# Human saliva six months after non-surgical periodontitis treatment versus before

Adults with stage III, grade C periodontitis, a severe and rapidly progressing gum disease, provided whole saliva before non-surgical periodontal treatment and six months later. The treatment mechanically cleans plaque and calculus from tooth and root surfaces to control inflammation. Cleared saliva supernatant was analysed by label-free proteomics.

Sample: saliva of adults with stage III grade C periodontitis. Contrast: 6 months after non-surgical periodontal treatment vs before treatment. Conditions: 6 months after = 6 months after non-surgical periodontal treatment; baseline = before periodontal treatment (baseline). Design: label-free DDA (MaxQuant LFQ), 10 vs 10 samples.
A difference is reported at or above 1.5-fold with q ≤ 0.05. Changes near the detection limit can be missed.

Of 550 proteins compared, 56 were higher and 36 lower in “6 months after” than in “baseline”.

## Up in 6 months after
gene,protein,fold
SPRR3,Small proline-rich protein 3,10x
SERPINB4,Serpin B4,8.8x
SERPINB3,Serpin B3,4.3x
KLK1,Kallikrein-1,3.1x
BPIFB1,BPI fold-containing family B member 1,2.9x
BPIFA2,BPI fold-containing family A member 2,2.7x
SERPINB13,Serpin B13,2.5x
DMBT1,Scavenger receptor cysteine-rich domain-containing protein DMBT1,2.5x
HSPB1,Heat shock protein beta-1,2.5x
KRT2,"Keratin, type II cytoskeletal 2 epidermal",2.4x
MUC7,Mucin-7,2.4x
ATP5F1B,"ATP synthase F(1) complex subunit beta, mitochondrial",2.4x
BPIFB2,BPI fold-containing family B member 2,2.4x
TUBA1C/TUBA1A/TUBA1B/…,Tubulin alpha-1C chain,2.3x
IVL,Involucrin,2.2x
PRSS8,Prostasin,2.2x
KRT14,"Keratin, type I cytoskeletal 14",2.1x
ENDOU,Uridylate-specific endoribonuclease,2.1x
VSIG10L,V-set and immunoglobulin domain-containing protein 10-like,2.1x
A2ML1,Alpha-2-macroglobulin-like protein 1,2.1x
NUCB2,Nucleobindin-2,2.1x
CHI3L2,Chitinase-3-like protein 2,2.1x
PROM1,Prominin-1,2x
IGKV1-17,Immunoglobulin kappa variable 1-17,2x
DSC2,Desmocollin-2,2x
QSOX1,Sulfhydryl oxidase 1,2x
ANXA1,Annexin A1,2x
FAM3D,Protein FAM3D,2x
LPO,Lactoperoxidase,2x
IGKV1-5,Immunoglobulin kappa variable 1-5,2x
SPINK5,Serine protease inhibitor Kazal-type 5,2x
KLK6,Kallikrein-6,2x
KRT10,"Keratin, type I cytoskeletal 10",2x
TCN1,Transcobalamin-1,2x
SBSN,Suprabasin,1.9x
DSG3,Desmoglein-3,1.9x
CLU,Clusterin,1.9x
IGKV2D-28,Immunoglobulin kappa variable 2D-28,1.9x
MUC5B,Mucin-5B,1.8x
CDH1,Cadherin-1,1.8x
KRT1,"Keratin, type II cytoskeletal 1",1.8x
LEG1,Protein LEG1 homolog,1.8x
PIP,Prolactin-inducible protein,1.8x
ZG16B,Pancreatic adenocarcinoma up-regulated factor,1.8x
CALML3,Calmodulin-like protein 3,1.8x
B2M,Beta-2-microglobulin,1.8x
SFN,14-3-3 protein sigma,1.7x
NUCB1,Nucleobindin-1,1.7x
DSP,Desmoplakin,1.6x
PIGR,Polymeric immunoglobulin receptor,1.6x
IL36A,Interleukin-36 alpha,1.6x
CSTA,Cystatin-A,1.6x
AZGP1,Zinc-alpha-2-glycoprotein,1.6x
IGLC6,Immunoglobulin lambda constant 6,1.6x
IL1RN,Interleukin-1 receptor antagonist protein,1.5x
ATP6V1A,V-type proton ATPase catalytic subunit A,1.5x

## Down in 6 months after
gene,protein name,fold
CA1,Carbonic anhydrase 1,8.3x
SLC4A1,Band 3 anion transport protein,6.8x
HBD,Hemoglobin subunit delta,5.3x
PRDX2,Peroxiredoxin-2,4.9x
S100A12,Protein S100-A12,4.4x
LSP1,Lymphocyte-specific protein 1,4.3x
CA2,Carbonic anhydrase 2,3.1x
MACROH2A1,Core histone macro-H2A.1,3.1x
HBA1,Hemoglobin subunit alpha,3.1x
ANP32A,Acidic leucine-rich nuclear phosphoprotein 32 family member A,3x
VASP,Vasodilator-stimulated phosphoprotein,3x
S100A6,Protein S100-A6,2.6x
LMNB1,Lamin-B1,2.5x
HINT1,Adenosine 5'-monophosphoramidase HINT1,2.5x
ARPC1B,Actin-related protein 2/3 complex subunit 1B,2.2x
EEF1G,Elongation factor 1-gamma,2x
BASP1,Brain acid soluble protein 1,1.9x
HBB,Hemoglobin subunit beta,1.9x
NME1,Nucleoside diphosphate kinase A,1.9x
SPTAN1,"Spectrin alpha chain, non-erythrocytic 1",1.8x
CYRIB,CYFIP-related Rac1 interactor B,1.8x
PRTN3,Myeloblastin,1.7x
MYH9,Myosin-9,1.7x
HPX,Hemopexin,1.7x
HSP90AA1,Heat shock protein HSP 90-alpha,1.7x
SPTBN1,"Spectrin beta chain, non-erythrocytic 1",1.6x
PLBD1,Phospholipase B-like 1,1.6x
LAMTOR5,Ragulator complex protein LAMTOR5,1.6x
S100A9,Protein S100-A9,1.6x
S100A8,Protein S100-A8,1.6x
ARHGDIB,Rho GDP-dissociation inhibitor 2,1.6x
PGAM1,Phosphoglycerate mutase 1,1.6x
PSMB10,Proteasome subunit beta type-10,1.6x
HSP90AB1,Heat shock protein HSP 90-beta,1.6x
VIM,Vimentin,1.6x
SERPINB10,Serpin B10,1.5x

Red-cell proteins (carbonic anhydrase 1, band 3, hemoglobin chains) and neutrophil proteins (S100-A12, S100-A9, myeloblastin, lymphocyte-specific protein 1) are lower after treatment, consistent with less gingival bleeding and leukocyte influx. Higher levels are seen for squamous epithelial proteins (SPRR3, serpins B3 and B4, involucrin, keratins 2 and 14) and salivary gland products such as kallikrein-1, BPIFB1, BPIFA2 and mucin-7. Whole saliva mixes secretions, blood, immune cells and shed epithelium, so part of the change reflects shifts among these sources.